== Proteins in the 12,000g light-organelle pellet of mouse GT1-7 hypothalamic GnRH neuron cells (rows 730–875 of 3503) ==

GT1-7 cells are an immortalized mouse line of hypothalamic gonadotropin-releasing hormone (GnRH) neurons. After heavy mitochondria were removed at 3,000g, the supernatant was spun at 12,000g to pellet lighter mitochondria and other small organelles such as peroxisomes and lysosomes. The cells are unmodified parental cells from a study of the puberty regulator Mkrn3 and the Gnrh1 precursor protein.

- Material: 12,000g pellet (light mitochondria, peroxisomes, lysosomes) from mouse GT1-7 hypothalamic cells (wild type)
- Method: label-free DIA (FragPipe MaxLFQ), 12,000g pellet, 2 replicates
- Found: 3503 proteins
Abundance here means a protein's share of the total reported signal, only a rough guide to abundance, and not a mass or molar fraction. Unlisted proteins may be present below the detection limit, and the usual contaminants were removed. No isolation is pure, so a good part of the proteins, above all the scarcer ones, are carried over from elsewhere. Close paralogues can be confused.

730. Fkbp1a	0.031%
731. Nelfb	0.031%
732. Gna11	0.031%
733. Actr2	0.031%
734. Rap1b	0.03%
735. Fads1	0.03%
736. Acadvl	0.03%
737. Ap2a1	0.03%
738. Tomm5	0.03%
739. Emc2	0.03%
740. Hnrnpa3	0.03%
741. Letm1	0.03%
742. Cisd3	0.03%
743. Emc8	0.03%
744. Arl8a	0.03%
745. Dnajc19	0.03%
746. Fxr1	0.03%
747. Chchd2	0.03%
748. Timm8a1	0.03%
749. Acot2	0.03%
750. Timm23	0.03%
751. Ptpn1	0.03%
752. Ilk	0.029%
753. Sfxn1	0.029%
754. Pfn1	0.029%
755. Timm13	0.029%
756. Psma7	0.029%
757. Sirpa	0.029%
758. Fyco1	0.029%
759. Stx4	0.029%
760. Fus	0.029%
761. Sdf2l1	0.029%
762. Chchd6	0.029%
763. Hsph1	0.029%
764. Mpp2	0.029%
765. Cyb5r1	0.029%
766. Agk	0.029%
767. Pin4	0.029%
768. Atp2b1	0.028%
769. Ociad1	0.028%
770. Dhx15	0.028%
771. Atp6v1h	0.028%
772. Ndufa6	0.028%
773. MLV-related proviral Env polyprotein (P10404)	0.028%
774. Larp4	0.028%
775. Ndufa7	0.028%
776. Abcb7	0.028%
777. Arpc2	0.028%
778. Timm10	0.028%
779. Gls	0.028%
780. Actc1	0.028%
781. Txnl1	0.028%
782. Tenm3	0.028%
783. Mrpl22	0.028%
784. Rbbp7	0.028%
785. Tm9sf3	0.028%
786. Get3	0.028%
787. Mmgt1	0.028%
788. Sec11a	0.028%
789. Arpc1b	0.028%
790. Mtarc2	0.028%
791. Pdxdc1	0.027%
792. Plxnb2	0.027%
793. Dlat	0.027%
794. Plin3	0.027%
795. Ndufs3	0.027%
796. Tomm22	0.027%
797. Lrrc8c	0.027%
798. Scamp1	0.027%
799. Arpc3	0.027%
800. Gspt1	0.027%
801. Ddx20	0.027%
802. Lmna	0.027%
803. Cbx3	0.027%
804. Cst3	0.027%
805. Ubl4a	0.027%
806. Pex14	0.027%
807. Slc5a3	0.027%
808. Clic4	0.027%
809. Mcu	0.027%
810. Dhrs7	0.027%
811. Stk3	0.027%
812. Ap1b1	0.027%
813. Cd99	0.027%
814. Prrc2c	0.026%
815. Afg3l2	0.026%
816. Pdcd6ip	0.026%
817. Stxbp1	0.026%
818. Eif3d	0.026%
819. Dpm1	0.026%
820. Mpc2	0.026%
821. Sec31a	0.026%
822. Eif1ax	0.026%
823. Sfpq	0.026%
824. Tbl2	0.026%
825. Atad3a	0.026%
826. Alyref	0.026%
827. Htra2	0.026%
828. Mccc1	0.026%
829. Ogfod3	0.026%
830. Dnajb11	0.026%
831. Fam50a	0.026%
832. Creld1	0.026%
833. Preb	0.026%
834. Tomm40	0.026%
835. Ipo5	0.026%
836. Asph	0.026%
837. Marcksl1	0.026%
838. Mccc2	0.026%
839. Ptges3	0.026%
840. Armc10	0.026%
841. Emc4	0.026%
842. Ruvbl1	0.026%
843. Psmb6	0.026%
844. Mapk1	0.026%
845. Actr5	0.026%
846. Pdlim7	0.026%
847. Ephx1	0.025%
848. Trim28	0.025%
849. Khsrp	0.025%
850. Gpaa1	0.025%
851. Reep4	0.025%
852. Hk2	0.025%
853. Pcdhga4	0.025%
854. Lasp1	0.025%
855. Psme1	0.025%
856. Nap1l1	0.025%
857. Calm1	0.025%
858. Ubxn4	0.025%
859. Kirrel1	0.025%
860. Ssr1	0.025%
861. Ndufb7	0.025%
862. Psmc5	0.025%
863. Fth1	0.025%
864. Ndufb8	0.025%
865. Snx12	0.025%
866. Rpa2	0.025%
867. Ndufa9	0.025%
868. Psma3	0.025%
869. Etfa	0.025%
870. Camk2d	0.025%
871. Samm50	0.025%
872. Slc38a2	0.025%
873. Tmtc3	0.025%
874. Atp6v0a1	0.025%
875. Ddx1	0.025%